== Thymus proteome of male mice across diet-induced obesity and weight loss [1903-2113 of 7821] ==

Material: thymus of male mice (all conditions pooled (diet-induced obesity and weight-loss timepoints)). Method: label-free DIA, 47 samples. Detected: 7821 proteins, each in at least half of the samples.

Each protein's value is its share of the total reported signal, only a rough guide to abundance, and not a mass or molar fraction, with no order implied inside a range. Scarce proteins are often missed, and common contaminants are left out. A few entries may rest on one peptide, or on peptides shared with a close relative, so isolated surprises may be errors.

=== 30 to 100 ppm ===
- Aak1 – AP2-associated protein kinase 1
- Abcb1b – ATP-dependent translocase ABCB1
- Abhd12 – Lysophosphatidylserine lipase ABHD12
- Abi1 – Abl interactor 1
- Acadsb – Short/branched chain specific acyl-CoA dehydrogenase, mitochondrial
- Acbd3 – Golgi resident protein GCP60
- Acyp2 – Acylphosphatase-2
- Adgre5 – Adhesion G protein-coupled receptor E5
- Adh1 – Alcohol dehydrogenase 1
- Aif1 – Allograft inflammatory factor 1
- Alcam – CD166 antigen
- Aldh1a7 – Aldehyde dehydrogenase, cytosolic 1
- Aldh3a1 – Aldehyde dehydrogenase, dimeric NADP-preferring
- Anpep – Aminopeptidase N
- Aox3 – Aldehyde oxidase 3
- Arfgap2 – ADP-ribosylation factor GTPase-activating protein 2
- Armc10 – Armadillo repeat-containing protein 10
- Atad1 – Outer mitochondrial transmembrane helix translocase
- Atl2 – Atlastin-2
- Atp6v1c1 – V-type proton ATPase subunit C 1
- Atp6v1g1 – V-type proton ATPase subunit G 1
- Bacc1 – BPTF-associated chromatin complex component 1
- Bcas2 – Pre-mRNA-splicing factor SPF27
- Bcl7b – B-cell CLL/lymphoma 7 protein family member B
- Bloc1s1 – Biogenesis of lysosome-related organelles complex 1 subunit 1
- C1qb – Complement C1q subcomponent subunit B
- C1qc – Complement C1q subcomponent subunit C
- Camk2d – Calcium/calmodulin-dependent protein kinase type II subunit delta
- Camk2g – Calcium/calmodulin-dependent protein kinase type II subunit gamma
- Capn2 – Calpain-2 catalytic subunit
- Cd44 – CD44 antigen
- Cdk11b – Cyclin-dependent kinase 11B
- Cdkn2aip – CDKN2A-interacting protein
- Cept1 – Choline/ethanolaminephosphotransferase 1
- Chmp1b2 – Charged multivesicular body protein 1B2
- Cnih4 – Protein cornichon homolog 4
- Col15a1 – Collagen alpha-1(XV) chain
- Col18a1 – Collagen alpha-1(XVIII) chain
- Col6a6 – Collagen alpha-6(VI) chain
- Cops6 – COP9 signalosome complex subunit 6
- Cp – Ceruloplasmin
- Csde1 – Cold shock domain-containing protein E1
- Ctrb1 – Chymotrypsinogen B
- Cul1 – Cullin-1
- Def6 – Differentially expressed in FDCP 6
- Dhrs7 – Dehydrogenase/reductase SDR family member 7
- Edc4 – Enhancer of mRNA-decapping protein 4
- Eif2b4 – Translation initiation factor eIF2B subunit delta
- Eif4e – Eukaryotic translation initiation factor 4E
- Eif5b – Eukaryotic translation initiation factor 5B
- Elp1 – Elongator complex protein 1
- Elp3 – Elongator complex protein 3
- Emb – Embigin
- Emc1 – ER membrane protein complex subunit 1
- Endod1 – Endonuclease domain-containing 1 protein
- Endou – Uridylate-specific endoribonuclease
- Ephb2/Epha7 – Ephrin type-B receptor 2
- Eps15l1 – Epidermal growth factor receptor substrate 15-like 1
- Exosc6 – Exosome complex component MTR3
- Exosc8 – Exosome complex component RRP43
- Faf1 – FAS-associated factor 1
- Faf2 – FAS-associated factor 2
- FAM120A – Constitutive coactivator of PPAR-gamma-like protein 1
- Fam162a – Protein FAM162A
- Fbln5 – Fibulin-5
- Fbxl12 – F-box/LRR-repeat protein 12
- Flot1 – Flotillin-1
- Fmnl2 – Formin-like protein 2
- Fxn – Frataxin, mitochondrial
- Gfm1 – Elongation factor G, mitochondrial
- Gnaq – Guanine nucleotide-binding protein G(q) subunit alpha
- Gnpnat1 – Glucosamine 6-phosphate N-acetyltransferase
- Gpd1l – Glycerol-3-phosphate dehydrogenase 1-like protein
- Gpsm3 – G-protein-signaling modulator 3
- Gsk3b – Glycogen synthase kinase-3 beta
- Gsta4 – Glutathione S-transferase A4
- Gtf2f1 – General transcription factor IIF subunit 1
- Gtf2f2 – General transcription factor IIF subunit 2
- H6pd – GDH/6PGL endoplasmic bifunctional protein
- Hat1 – Histone acetyltransferase type B catalytic subunit
- Hells – Lymphocyte-specific helicase
- Hexa – Beta-hexosaminidase subunit alpha
- Hic2 – Hypermethylated in cancer 2 protein
- Hira – Protein HIRA
- Ier3ip1 – Immediate early response 3-interacting protein 1
- Ifi204 – Interferon-activable protein 204
- Ifi205a – Interferon-activable protein 205-A
- Ifi35 – Interferon-induced 35 kDa protein homolog
- Jak1 – Tyrosine-protein kinase JAK1
- Lamb2 – Laminin subunit beta-2
- Lamp3 – Lysosome-associated membrane glycoprotein 3
- Lamtor3 – Ragulator complex protein LAMTOR3
- Lat – Linker for activation of T-cells family member 1
- Lims1 – LIM and senescent cell antigen-like-containing domain protein 1
- Lxn – Latexin
- Macrod1 – ADP-ribose glycohydrolase MACROD1
- Macroh2a2 – Core histone macro-H2A.2
- Mbp – Myelin basic protein
- Mcam – Cell surface glycoprotein MUC18
- Mcmbp – Mini-chromosome maintenance complex-binding protein
- Mier1 – Mesoderm induction early response protein 1
- Mob4 – MOB-like protein phocein
- Mpi – Mannose-6-phosphate isomerase
- Mrps34 – Small ribosomal subunit protein mS34
- mt-Nd2 – NADH-ubiquinone oxidoreductase chain 2
- Mtap – S-methyl-5'-thioadenosine phosphorylase
- Mydgf – Myeloid-derived growth factor
- Myo5a – Unconventional myosin-Va
- Nae1 – NEDD8-activating enzyme E1 regulatory subunit
- Nck1 – SH2/SH3 adapter protein Nck1
- Ndrg2 – Protein NDRG2
- Niban1 – Protein Niban 1
- Nmi – N-myc-interactor
- Npc2 – NPC intracellular cholesterol transporter 2
- Nqo2 – Ribosyldihydronicotinamide dehydrogenase [quinone]
- Nrm – Nurim
- Nudcd2 – NudC domain-containing protein 2
- Nup107 – Nuclear pore complex protein Nup107
- Nup160 – Nuclear pore complex protein Nup160
- Nup214 – Nuclear pore complex protein Nup214
- Nup35 – Nucleoporin NUP35
- Nup54 – Nuclear pore complex protein Nup54
- Oplah – 5-oxoprolinase
- Osbpl10 – Oxysterol-binding protein-related protein 10
- P01634 – Ig kappa chain V-V region MOPC 21
- P01638 – Ig kappa chain V-V region L6
- P01654 – Ig kappa chain V-III region PC 2880/PC 1229
- P20040 – H-2 class II histocompatibility antigen, E-Q beta chain
- Palld – Palladin
- Pbrm1 – Protein polybromo-1
- Pdhx – Pyruvate dehydrogenase protein X component, mitochondrial
- Pdk1 – [Pyruvate dehydrogenase (acetyl-transferring)] kinase isozyme 1, mitochondrial
- Pdlim5 – PDZ and LIM domain protein 5
- Pea15 – Astrocytic phosphoprotein PEA-15
- Pef1 – Peflin
- Pfn2 – Profilin-2
- Pgm5 – Phosphoglucomutase-like protein 5
- Phf2 – Lysine-specific demethylase PHF2
- Phf6 – PHD finger protein 6
- Plcd1 – 1-phosphatidylinositol 4,5-bisphosphate phosphodiesterase delta-1
- Plcg1 – 1-phosphatidylinositol 4,5-bisphosphate phosphodiesterase gamma-1
- Pmm1 – Phosphomannomutase 1
- Pold2 – DNA polymerase delta subunit 2
- Polr2e – DNA-directed RNA polymerases I, II, and III subunit RPABC1
- Polr2h – DNA-directed RNA polymerases I, II, and III subunit RPABC3
- Ppp4r2 – Serine/threonine-protein phosphatase 4 regulatory subunit 2
- Ppp6r1 – Serine/threonine-protein phosphatase 6 regulatory subunit 1
- Ppp6r3 – Serine/threonine-protein phosphatase 6 regulatory subunit 3
- Prkca – Protein kinase C alpha type
- Prkdc – DNA-dependent protein kinase catalytic subunit
- Prp4k – Serine/threonine-protein kinase PRP4 homolog
- Prxl2a – Peroxiredoxin-like 2A
- Psmb11 – Proteasome subunit beta type-11
- Psmg1 – Proteasome assembly chaperone 1
- Ptgr2 – Prostaglandin reductase 2
- Ptk2b – Protein-tyrosine kinase 2-beta
- Ptpn7 – Tyrosine-protein phosphatase non-receptor type 7
- Pygl – Glycogen phosphorylase, liver form
- Pym1 – Partner of Y14 and mago
- Q91V76 – Ester hydrolase C11orf54 homolog
- Q9D937 – Uncharacterized protein C11orf98 homolog
- Q9D9S1 – UPF0193 protein EVG1 homolog
- Rab1b – Ras-related protein Rab-1B
- Rab32 – Ras-related protein Rab-32
- Rbbp5 – Retinoblastoma-binding protein 5
- Rbm10 – RNA-binding protein 10
- Rbm22 – Pre-mRNA-splicing factor RBM22
- Rcsd1 – CapZ-interacting protein
- Rhog – Rho-related GTP-binding protein RhoG
- Rigi – Antiviral innate immune response receptor RIG-I
- Rnaseh2b – Ribonuclease H2 subunit B
- Rpl36a – Large ribosomal subunit protein eL42
- Scarb2 – Lysosome membrane protein 2
- Selplg – P-selectin glycoprotein ligand 1
- Sh3glb1 – Endophilin-B1
- Sin3a – Paired amphipathic helix protein Sin3a
- Slc25a10 – Mitochondrial dicarboxylate carrier
- Smndc1 – Survival of motor neuron-related-splicing factor 30
- Sntb2 – Beta-2-syntrophin
- Snx6 – Sorting nexin-6
- Spr – Sepiapterin reductase
- Srprb – Signal recognition particle receptor subunit beta
- Sting1 – Stimulator of interferon genes protein
- Stt3b – Dolichyl-diphosphooligosaccharide--protein glycosyltransferase subunit STT3B
- Supt6h – Transcription elongation factor SPT6
- Swap70 – Switch-associated protein 70
- Tcaf2 – TRPM8 channel-associated factor 2
- Tgtp2/Tgtp1 – T-cell-specific guanine nucleotide triphosphate-binding protein 2
- Timm8a2/Timm8a1 – Putative mitochondrial import inner membrane translocase subunit Tim8 A-B
- Tmed2 – Transmembrane emp24 domain-containing protein 2
- Tmed5 – Transmembrane emp24 domain-containing protein 5
- Tmem247 – Transmembrane protein 247
- Tomm22 – Mitochondrial import receptor subunit TOM22 homolog
- Tor1aip1 – Torsin-1A-interacting protein 1
- Tra2a – Transformer-2 protein homolog alpha
- Trir – Telomerase RNA component interacting RNase
- Tsc22d4 – TSC22 domain family protein 4
- Ttn – Titin
- Ubash3a – Ubiquitin-associated and SH3 domain-containing protein A
- Ubfd1 – Ubiquitin domain-containing protein UBFD1
- Ubl5 – Ubiquitin-like protein 5
- Urod – Uroporphyrinogen decarboxylase
- Uros – Uroporphyrinogen-III synthase
- Uso1 – General vesicular transport factor p115
- Usp15 – Ubiquitin carboxyl-terminal hydrolase 15
- Vta1 – Vacuolar protein sorting-associated protein VTA1 homolog
- Wdr46 – WD repeat-containing protein 46
- Xdh – Xanthine dehydrogenase/oxidase
- Ybx3 – Y-box-binding protein 3
- Zc3hav1 – Zinc finger CCCH-type antiviral protein 1
- Znf148 – Zinc finger protein 148